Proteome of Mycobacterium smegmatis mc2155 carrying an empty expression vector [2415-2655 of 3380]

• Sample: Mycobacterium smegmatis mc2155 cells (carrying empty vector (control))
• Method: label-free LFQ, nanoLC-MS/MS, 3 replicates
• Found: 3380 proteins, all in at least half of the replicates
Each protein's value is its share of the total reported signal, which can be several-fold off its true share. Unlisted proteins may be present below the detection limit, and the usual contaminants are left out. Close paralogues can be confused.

symbol	protein	organism	share (ppm)	seen_in
MSMEI_4541	GntR-family transcriptional regulator	Mycolicibacterium smegmatis	16	3/3
MSMEI_3983	Xenobiotic compound monooxygenase, DszA family	Mycolicibacterium smegmatis	16	3/3
MSMEI_2397	Putative substrate-binding protein, ABC-type transporter	Mycolicibacterium smegmatis	16	3/3
MSMEI_2392	Transcriptional regulator, GntR family	Mycolicibacterium smegmatis	16	3/3
MSMEI_1883	GCN5-related N-acetyltransferase	Mycolicibacterium smegmatis	16	3/3
MSMEI_0354	beta-N-acetylhexosaminidase	Mycolicibacterium smegmatis	16	3/3
MSMEI_5771	Sulfotransferase	Mycolicibacterium smegmatis	16	3/3
MSMEG_0542	Antar domain protein	Mycolicibacterium smegmatis	16	3/3
galE3	UDP-glucose 4-epimerase galE3	Mycolicibacterium smegmatis	16	3/3
MSMEI_4145	3-5 exoribonuclease	Mycolicibacterium smegmatis	16	3/3
MSMEG_3262	L-xylulose reductase	Mycolicibacterium smegmatis	16	3/3
MSMEI_1761	Uncharacterized protein	Mycolicibacterium smegmatis	16	3/3
MSMEG_6859	Oxidoreductase	Mycolicibacterium smegmatis	15	3/3
echA3	Enoyl-CoA hydratase EchA3	Mycolicibacterium smegmatis	15	3/3
MSMEI_4258	DUF1918 domain-containing protein	Mycolicibacterium smegmatis	15	3/3
MSMEI_5971	Putative two-component system sensor kinase	Mycolicibacterium smegmatis	15	3/3
MSMEI_0279	Transcriptional regulator, GntR family	Mycolicibacterium smegmatis	15	2/3
MSMEI_6745	Acetyltransferase	Mycolicibacterium smegmatis	15	3/3
MSMEI_3526	Probable phosphoketolase	Mycolicibacterium smegmatis	15	3/3
mmaA2	Mycolic acid synthase	Mycolicibacterium smegmatis	15	3/3
MSMEI_1572	Putative transcriptional regulatory protein	Mycolicibacterium smegmatis	15	3/3
MSMEI_1233	Diadenosine tetraphosphatase and related serine/threonine protein phosphatase	Mycolicibacterium smegmatis	15	3/3
MSMEG_5262	DUF4307 domain-containing protein	Mycolicibacterium smegmatis	15	3/3
MSMEI_4465	DegV family protein	Mycolicibacterium smegmatis	15	3/3
MSMEG_0014	Formyl transferase	Mycolicibacterium smegmatis	15	3/3
MSMEI_6366	Anti-sigma factor antagonist	Mycolicibacterium smegmatis	15	3/3
vapB	Antitoxin VapB	Mycolicibacterium smegmatis	15	3/3
MSMEI_2219	Hydrogenase expression/formation protein HypE	Mycolicibacterium smegmatis	15	3/3
MSMEI_4795	ATP/GTP-binding protein	Mycolicibacterium smegmatis	15	3/3
galK	Galactokinase	Mycolicibacterium smegmatis	15	3/3
MSMEI_2695	Conserved alanine rich transmembrane protein	Mycolicibacterium smegmatis	15	3/3
MSMEI_2336	Putative conserved secreted protein	Mycolicibacterium smegmatis	15	3/3
MSMEI_1853	Methyltransferase type 11	Mycolicibacterium smegmatis	15	3/3
MSMEI_5121	Spermatogenesis-associated protein 20-like TRX domain-containing protein	Mycolicibacterium smegmatis	15	3/3
MSMEG_0267	Esterase	Mycolicibacterium smegmatis	15	3/3
MSMEI_0665	Mycothiol-dependent maleylpyruvate isomerase metal-binding domain-containing protein	Mycolicibacterium smegmatis	15	3/3
MSMEI_5753	2-nitropropane dioxygenase NPD	Mycolicibacterium smegmatis	15	3/3
MSMEI_3477	Putative dienelactone hydrolase (Carboxymethylenebutenolidase)	Mycolicibacterium smegmatis	15	3/3
MSMEI_5126	GPP34 family phosphoprotein	Mycolicibacterium smegmatis	15	3/3
MSMEI_4477	Rhodanese-like protein	Mycolicibacterium smegmatis	15	3/3
MSMEG_4599	Uncharacterized protein	Mycolicibacterium smegmatis	15	3/3
MSMEG_1811	Nucleoside triphosphate pyrophosphatase	Mycolicibacterium smegmatis	15	3/3
cydA	Putative cytochrome ubiquinol oxidase subunit	Mycolicibacterium smegmatis	15	3/3
MSMEI_2914	LacI family transcriptional regulator	Mycolicibacterium smegmatis	15	3/3
MSMEI_4383	Cytidine deaminase	Mycolicibacterium smegmatis	15	3/3
prrB	Sensor-type histidine kinase prrB	Mycolicibacterium smegmatis	15	3/3
MSMEI_6556	GntR-family transcriptional regulator	Mycolicibacterium smegmatis	15	3/3
MSMEG_0240	Uncharacterized protein	Mycolicibacterium smegmatis	15	3/3
MSMEI_6548	Transcriptional regulator, TetR family	Mycolicibacterium smegmatis	15	3/3
MSMEI_2949	NovD	Mycolicibacterium smegmatis	15	3/3
mmpL	MmpL	Mycolicibacterium smegmatis	15	3/3
MSMEI_4470	VWA containing CoxE-like protein	Mycolicibacterium smegmatis	15	3/3
nadD	Probable nicotinate-nucleotide adenylyltransferase	Mycolicibacterium smegmatis	15	3/3
MSMEI_1311	DGPFAETKE family protein	Mycolicibacterium smegmatis	15	3/3
MSMEI_6153	Diol dehydratase reactivation protein	Mycolicibacterium smegmatis	15	3/3
MSMEI_0330	Exopolyphosphatase	Mycolicibacterium smegmatis	15	3/3
MSMEG_2902	Hydrolase, putative	Mycolicibacterium smegmatis	15	3/3
MSMEI_5860	Periplasmic binding protein/LacI transcriptional regulator	Mycolicibacterium smegmatis	15	3/3
MSMEI_1933	Zn-dependent alcohol dehydrogenase	Mycolicibacterium smegmatis	15	3/3
MSMEI_5932	Conserved hypothetical membrane protein	Mycolicibacterium smegmatis	15	3/3
MSMEI_3702	23S rRNA methyltransferase TsnR	Mycolicibacterium smegmatis	14	3/3
MSMEG_0265	Uracil DNA glycosylase superfamily protein	Mycolicibacterium smegmatis	14	3/3
MSMEG_1765	Restriction endonuclease family protein	Mycolicibacterium smegmatis	14	3/3
radA	DNA repair protein RadA	Mycolicibacterium smegmatis	14	3/3
MSMEI_3309	Putative acetolactate synthase	Mycolicibacterium smegmatis	14	3/3
MSMEG_4456	Carboxymuconolactone decarboxylase family protein	Mycolicibacterium smegmatis	14	3/3
MSMEI_4591	SAM-dependent methyltransferase	Mycolicibacterium smegmatis	14	3/3
MSMEG_1661	D-alanyl-D-alanine carboxypeptidase	Mycolicibacterium smegmatis	14	3/3
MSMEI_5013	Extracellular solute-binding protein family 1	Mycolicibacterium smegmatis	14	3/3
MSMEG_1428	Glucose-methanol-choline oxidoreductase	Mycolicibacterium smegmatis	14	3/3
MSMEI_2633	Putative alanine rich transferase	Mycolicibacterium smegmatis	14	3/3
kgtP	Dicarboxylic acid transport integral membrane protein KgtP	Mycolicibacterium smegmatis	14	3/3
MSMEI_6017	Mandelate racemase/muconate lactonizing protein (Galactonate dehydratase)	Mycolicibacterium smegmatis	14	3/3
MSMEI_3362	Cyclohexadienyl dehydratase	Mycolicibacterium smegmatis	14	3/3
clpS	ATP-dependent Clp protease adapter protein ClpS	Mycolicibacterium smegmatis	14	3/3
MSMEI_3883	Luciferase-like protein	Mycolicibacterium smegmatis	14	3/3
ipdE1	Acyl-CoA dehydrogenase IpdE1	Mycolicibacterium smegmatis	14	3/3
MSMEI_3388	TetR family transcriptional regulator	Mycolicibacterium smegmatis	14	3/3
truA	tRNA pseudouridine synthase A	Mycolicibacterium smegmatis	14	3/3
MSMEI_0053	Conserved hypothetical alanine rich protein	Mycolicibacterium smegmatis	14	3/3
MSMEI_3088	RNA-binding S4	Mycolicibacterium smegmatis	14	3/3
MSMEI_5843	2-nitropropane dioxygenase NPD	Mycolicibacterium smegmatis	14	3/3
recB	RecBCD enzyme subunit RecB	Mycolicibacterium smegmatis	14	3/3
MSMEI_3276	Mycobacterium tuberculosis paralogous family 11	Mycolicibacterium smegmatis	14	3/3
MSMEI_6126	D-amino acid dehydrogenase	Mycolicibacterium smegmatis	14	3/3
MSMEI_5703	Short-chain dehydrogenase/reductase SDR	Mycolicibacterium smegmatis	14	3/3
MSMEI_6145	Saccharopine dehydrogenase	Mycolicibacterium smegmatis	14	3/3
MSMEG_3528	ErfK/YbiS/YcfS/YnhG family protein	Mycolicibacterium smegmatis	14	3/3
MSMEI_3369	Haloacid dehalogenase, type II	Mycolicibacterium smegmatis	14	3/3
MSMEG_5074	Probable transcriptional regulatory protein	Mycolicibacterium smegmatis	14	3/3
cyp51	Cytochrome P450 CYP51	Mycolicibacterium smegmatis	14	3/3
MSMEI_0616	Uncharacterized protein	Mycolicibacterium smegmatis	14	3/3
MSMEI_1341	Transcriptional regulator, TetR family	Mycolicibacterium smegmatis	14	3/3
MSMEI_5966	Putative D-isomer specific 2-hydroxyacid dehydrogenase	Mycolicibacterium smegmatis	14	3/3
scpA	Segregation and condensation protein A	Mycolicibacterium smegmatis	14	3/3
MSMEI_5701	Transcriptional regulator, TetR family	Mycolicibacterium smegmatis	14	3/3
MSMEI_0826	Putative cation antiporter NADH dehydrogenase subunit	Mycolicibacterium smegmatis	14	3/3
MSMEG_2343	Methylesterase	Mycolicibacterium smegmatis	14	3/3
MSMEG_6087	Beta-lactamase	Mycolicibacterium smegmatis	13	3/3
MSMEI_1186	Rifampin ADP-ribosyl transferase	Mycolicibacterium smegmatis	13	3/3
ssuD	Nitrilotriacetate monooxygenase component A	Mycolicibacterium smegmatis	13	3/3
ligC	DNA ligase C1	Mycolicibacterium smegmatis	13	3/3
MSMEI_1057	Uncharacterized protein	Mycolicibacterium smegmatis	13	3/3
MSMEI_4623	Methyltransferase	Mycolicibacterium smegmatis	13	3/3
hutI	Imidazolonepropionase	Mycolicibacterium smegmatis	13	3/3
fadE9	Acyl-CoA dehydrogenase	Mycolicibacterium smegmatis	13	3/3
MSMEI_3147	DUF4190 domain-containing protein	Mycolicibacterium smegmatis	13	3/3
MSMEG_1005	Methyltransferase type 11	Mycolicibacterium smegmatis	13	3/3
MSMEI_2627	Competence-inducible (CinA-like) protein	Mycolicibacterium smegmatis	13	3/3
MSMEG_3678	Uncharacterized protein	Mycolicibacterium smegmatis	13	3/3
MSMEI_1637	Aspartate ammonia-lyase	Mycolicibacterium smegmatis	13	3/3
MSMEI_1156	DUF7159 domain-containing protein	Mycolicibacterium smegmatis	13	3/3
MSMEG_4893	Putative neutral zinc metallopeptidase	Mycolicibacterium smegmatis	13	3/3
MSMEI_5542	Major facilitator superfamily MFS_1	Mycolicibacterium smegmatis	13	3/3
MSMEI_5546	Conserved integral membrane protein	Mycolicibacterium smegmatis	13	3/3
MSMEI_6659	Aminotransferase class-III	Mycolicibacterium smegmatis	13	3/3
erg3	Membrane-bound C-5 Sterol desaturase erg3	Mycolicibacterium smegmatis	13	3/3
MSMEI_3772	FxsA cytoplasmic membrane protein	Mycolicibacterium smegmatis	13	3/3
MSMEG_6321	Glycerol dehydratase large subunit	Mycolicibacterium smegmatis	13	3/3
MSMEI_5103	Two-component sensor histidine kinase	Mycolicibacterium smegmatis	13	3/3
MSMEI_2058	DNA primase, small subunit	Mycolicibacterium smegmatis	13	3/3
MSMEI_0355	Amidohydrolase 2	Mycolicibacterium smegmatis	13	3/3
MSMEI_3280	Transcriptional regulator, TetR family	Mycolicibacterium smegmatis	13	3/3
menC	o-succinylbenzoate synthase	Mycolicibacterium smegmatis	13	3/3
MSMEI_3180	Transcriptional regulator, DeoR family	Mycolicibacterium smegmatis	13	3/3
MSMEI_3061	Transcriptional regulator, TetR family	Mycolicibacterium smegmatis	13	3/3
MSMEI_5625	Alcohol dehydrogenase, zinc-binding protein	Mycolicibacterium smegmatis	13	3/3
MSMEG_6401	Decaprenyl-phosphate phosphoribosyltransferase	Mycolicibacterium smegmatis	13	3/3
MSMEI_3718	TetR-type regulator	Mycolicibacterium smegmatis	13	3/3
MSMEI_3447	GntR family transcriptional regulator	Mycolicibacterium smegmatis	13	3/3
MSMEI_6301	O-methyltransferase-like protein	Mycolicibacterium smegmatis	13	3/3
MSMEG_3306	Zinc-binding alcohol dehydrogenase	Mycolicibacterium smegmatis	13	3/3
MSMEG_0963	Uncharacterized protein	Mycolicibacterium smegmatis	13	3/3
cobU	Putative cobinamide kinase/cobinamide phosphate guanylyltransferase	Mycolicibacterium smegmatis	13	3/3
MSMEI_3116	NUDIX hydrolase	Mycolicibacterium smegmatis	13	3/3
tagA	DNA-3-methyladenine glycosylase	Mycolicibacterium smegmatis	13	3/3
MSMEI_0125	Putative thioesterase	Mycolicibacterium smegmatis	13	3/3
MSMEI_1810	Selenocysteine-specific translation elongation factor, SelB	Mycolicibacterium smegmatis	13	3/3
MSMEI_6064	Dioxygenase	Mycolicibacterium smegmatis	13	3/3
MSMEG_1256	Uncharacterized protein	Mycolicibacterium smegmatis	13	3/3
MSMEI_1336	Fructose-bisphosphate aldolase	Mycolicibacterium smegmatis	13	3/3
ruvC	Crossover junction endodeoxyribonuclease RuvC	Mycolicibacterium smegmatis	13	3/3
pE	Acyltransferase PE	Mycolicibacterium smegmatis	13	3/3
esxA	ESAT-6-like protein EsxA	Mycolicibacterium smegmatis	13	3/3
MSMEI_2222	Short-chain dehydrogenase/reductase SDR	Mycolicibacterium smegmatis	13	3/3
MSMEI_5632	Putative conserved exported protein	Mycolicibacterium smegmatis	13	3/3
MSMEI_5871	Transcriptional regulator, TetR family	Mycolicibacterium smegmatis	13	3/3
MSMEG_5629	SMP-30/Gluconolactonase/LRE-like region domain-containing protein	Mycolicibacterium smegmatis	13	3/3
MSMEI_1725	Multimeric flavodoxin WrbA	Mycolicibacterium smegmatis	13	3/3
MSMEI_2847	Aldo-keto reductase	Mycolicibacterium smegmatis	13	3/3
MSMEI_0138	Conserved MCE associated transmembrane protein	Mycolicibacterium smegmatis	12	3/3
MSMEI_6465	Transcriptional regulator, XRE family	Mycolicibacterium smegmatis	12	3/3
MSMEI_0668	Molybdopterin dehydrogenase, FAD-binding protein	Mycolicibacterium smegmatis	12	3/3
MSMEI_5867	General substrate transporter	Mycolicibacterium smegmatis	12	3/3
MSMEI_0992	LysR-family transcription regulator	Mycolicibacterium smegmatis	12	3/3
MSMEG_6914	Mannosylglycerate hydrolase MGH1-like glycoside hydrolase domain-containing protein	Mycolicibacterium smegmatis	12	3/3
phoP	DNA-binding response regulator PhoP	Mycolicibacterium smegmatis	12	3/3
menE	Putative O-succinylbenzoic acid--CoA ligase MenE	Mycolicibacterium smegmatis	12	3/3
MSMEI_4579	Putative alpha-glucosidase	Mycolicibacterium smegmatis	12	3/3
MSMEI_3111	TetR family transcriptional regulator	Mycolicibacterium smegmatis	12	3/3
MSMEI_6256	DUF4328 domain-containing protein	Mycolicibacterium smegmatis	12	3/3
mmpS5	Conserved transmembrane proteinm, MmpS5	Mycolicibacterium smegmatis	12	3/3
MSMEI_2698	Uncharacterized protein	Mycolicibacterium smegmatis	12	3/3
MSMEI_0404	Oxidoreductase, 2OG-Fe(II) oxygenase family	Mycolicibacterium smegmatis	12	3/3
MSMEI_3278	YaeQ family protein	Mycolicibacterium smegmatis	12	3/3
MSMEI_1698	Putative conserved transmembrane protein	Mycolicibacterium smegmatis	12	3/3
MSMEI_2840	L-idonate 5-dehydrogenase	Mycolicibacterium smegmatis	12	3/3
MSMEI_6606	Transcriptional regulator, GntR family	Mycolicibacterium smegmatis	12	3/3
MSMEG_3798	Uncharacterized protein	Mycolicibacterium smegmatis	12	3/3
MSMEI_3792	Glyoxalase/bleomycin resistance protein/dioxygenase	Mycolicibacterium smegmatis	12	3/3
MSMEI_1984	Short-chain dehydrogenase/reductase SDR	Mycolicibacterium smegmatis	12	3/3
MSMEI_5635	Integral membrane protein	Mycolicibacterium smegmatis	12	3/3
MSMEG_5009	ABC transporter	Mycobacterium smegmatis	12	3/3
MSMEI_2446	Isocitrate lyase family protein	Mycolicibacterium smegmatis	12	3/3
MSMEI_6303	SnoaL-like domain-containing protein	Mycolicibacterium smegmatis	12	3/3
MSMEI_0074	Transposase IS4 family protein	Mycolicibacterium smegmatis	12	3/3
fpg	Formamidopyrimidine-DNA glycosylase	Mycolicibacterium smegmatis	12	3/3
MSMEI_0828	Putative cation antiporter NADH dehydrogenase subunit	Mycolicibacterium smegmatis	12	3/3
MSMEI_6098	Glutamate--ammonia ligase	Mycolicibacterium smegmatis	12	3/3
mftF	Pre-mycofactocin glycosyltransferase	Mycolicibacterium smegmatis	12	3/3
MSMEI_6005	Rv3651-like N-terminal domain-containing protein	Mycolicibacterium smegmatis	12	3/3
MSMEG_5739	Putative long-chain fatty-acid--CoA ligase	Mycolicibacterium smegmatis	12	3/3
MSMEG_3534	4-hydroxybenzoyl-CoA thioesterase	Mycolicibacterium smegmatis	12	3/3
MSMEI_1705	TetR-family transcriptional regulator	Mycolicibacterium smegmatis	12	3/3
MSMEI_4150	Arsenite transporting ATPase	Mycolicibacterium smegmatis	12	3/3
MSMEI_2582	DUF3558 domain-containing protein	Mycolicibacterium smegmatis	12	3/3
MSMEI_4893	Alcohol dehydrogenase GroES domain protein	Mycolicibacterium smegmatis	12	3/3
miaA	tRNA dimethylallyltransferase	Mycolicibacterium smegmatis	12	3/3
MSMEI_6597	Mycothiol-dependent maleylpyruvate isomerase metal-binding domain-containing protein	Mycolicibacterium smegmatis	12	3/3
MSMEG_1598	ATP-dependent transcriptional regulator	Mycolicibacterium smegmatis	12	3/3
MSMEI_1871	Chlorocatechol 1,2-dioxygenase	Mycolicibacterium smegmatis	12	3/3
MSMEI_1516	Ethanolamine ammonia-lyase light chain	Mycolicibacterium smegmatis	12	3/3
MSMEI_6000	Uncharacterized protein	Mycolicibacterium smegmatis	12	3/3
MSMEG_5865	Nuclear transport factor 2 family protein	Mycolicibacterium smegmatis	12	3/3
mfpA	Pentapeptide repeat protein MfpA	Mycolicibacterium smegmatis	12	3/3
MSMEG_5504	Conserved secreted protein	Mycolicibacterium smegmatis	12	3/3
MSMEI_0455	GCN5-related N-acetyltransferase	Mycolicibacterium smegmatis	12	3/3
MSMEI_0933	Putative conserved transmembrane protein	Mycolicibacterium smegmatis	12	3/3
MSMEI_5869	Alpha/beta hydrolase fold protein	Mycolicibacterium smegmatis	12	3/3
MSMEI_5567	Monooxygenase FAD-binding protein	Mycolicibacterium smegmatis	12	3/3
MSMEI_2207	Nickel-dependent hydrogenase large subunit	Mycolicibacterium smegmatis	12	3/3
eccE3	ESX-3 secretion system protein EccE3	Mycolicibacterium smegmatis	12	3/3
MSMEI_3723	Acyl-CoA thioesterase	Mycolicibacterium smegmatis	12	3/3
MSMEI_6466	2-methylcitrate dehydratase 1	Mycolicibacterium smegmatis	12	3/3
MSMEI_2021	SnoaL-like domain-containing protein	Mycolicibacterium smegmatis	11	3/3
gap	Peptidoglycolipid exporter Gap	Mycolicibacterium smegmatis	11	3/3
MSMEG_0607	S-adenosyl-L-methionine-dependent methyltransferase	Mycolicibacterium smegmatis	11	3/3
MSMEI_4377	MutT/NUDIX family protein	Mycolicibacterium smegmatis	11	3/3
MSMEI_0329	Uncharacterized protein	Mycolicibacterium smegmatis	11	3/3
MSMEI_5240	Transposase	Mycolicibacterium smegmatis	11	3/3
MSMEI_2544	ArsR-family transcriptional regulator	Mycolicibacterium smegmatis	11	3/3
MSMEI_6598	Phenazine biosynthesis protein PhzF	Mycolicibacterium smegmatis	11	3/3
MSMEG_1832	Exonuclease	Mycolicibacterium smegmatis	11	3/3
MSMEI_3692	Adenylate/guanylate cyclase	Mycolicibacterium smegmatis	11	3/3
MSMEI_0707	OrfA	Mycolicibacterium smegmatis	11	3/3
MSMEI_2416	Transcriptional regulator, MarR family	Mycolicibacterium smegmatis	11	3/3
MSMEI_3914	Transcriptional regulator	Mycolicibacterium smegmatis	11	3/3
rnpA	Ribonuclease P protein component	Mycolicibacterium smegmatis	11	3/3
MSMEI_0471	Formamidase	Mycolicibacterium smegmatis	11	3/3
aftD	Alpha-(1->3)-arabinofuranosyltransferase	Mycolicibacterium smegmatis	11	3/3
MSMEI_4863	Two component system response regulator	Mycolicibacterium smegmatis	11	3/3
MSMEG_6240	VWA containing CoxE-like protein	Mycolicibacterium smegmatis	11	3/3
MSMEG_4702	ABC-type transporter, permease components	Mycolicibacterium smegmatis	11	3/3
MSMEI_4775	Beta-lactamase-like protein	Mycolicibacterium smegmatis	11	3/3
furA	Ferric uptake regulator, Fur family	Mycolicibacterium smegmatis	11	3/3
ilvX	Thiamine pyrophosphate enzyme-like TPP-binding protein	Mycolicibacterium smegmatis	11	3/3
MSMEI_3279	4-oxalocrotonate tautomerase	Mycolicibacterium smegmatis	11	3/3
MSMEI_3033	Short-chain dehydrogenase/reductase SDR	Mycolicibacterium smegmatis	11	3/3
MSMEG_3488	Transcriptional regulator, AraC family protein	Mycolicibacterium smegmatis	11	3/3
mce4A	Virulence factor Mce family protein	Mycolicibacterium smegmatis	11	3/3
MSMEI_5053	Major facilitator superfamily MFS_1	Mycolicibacterium smegmatis	11	3/3
MSMEI_5142	LpqV	Mycolicibacterium smegmatis	11	3/3
MSMEG_3855	Lipoprotein	Mycolicibacterium smegmatis	11	3/3
aspB	Aminotransferase	Mycolicibacterium smegmatis	11	3/3
MSMEI_4290	LysR-family transcriptional regulator	Mycolicibacterium smegmatis	11	3/3
MSMEI_1642	Permease for cytosine/purines uracil thiamine allantoin	Mycolicibacterium smegmatis	11	3/3
MSMEG_3336	Hydrolase	Mycolicibacterium smegmatis	11	3/3
MSMEG_4029	Zinc finger CGNR domain-containing protein	Mycolicibacterium smegmatis	11	3/3
MSMEG_5176	Methyltransferase type 11	Mycolicibacterium smegmatis	11	3/3
MSMEI_4648	Twin-arginine translocation pathway signal	Mycolicibacterium smegmatis	11	3/3
MSMEG_2538	MarR-family protein transcriptional regulator	Mycolicibacterium smegmatis	11	3/3